Title: UPF0178 protein PA14_69280 (PA14_69280) in Pseudomonas aeruginosa

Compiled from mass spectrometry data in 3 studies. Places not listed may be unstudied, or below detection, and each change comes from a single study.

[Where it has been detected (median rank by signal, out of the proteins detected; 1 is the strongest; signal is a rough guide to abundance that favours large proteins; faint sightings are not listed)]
- cultured cells | rank 1700 of 2700 (3 studies, 400 to 1700)

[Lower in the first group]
- 10 µM calprotectin vs untreated — Pseudomonas aeruginosa PA14 cells grown in metal-replete chemically defined medium — 1.5× (n=5)
- nutrient-replete growth vs 48 h nitrogen starvation — Pseudomonas aeruginosa UCBPP-PA14 cells in MOPS minimal medium — 2.1× (n=4)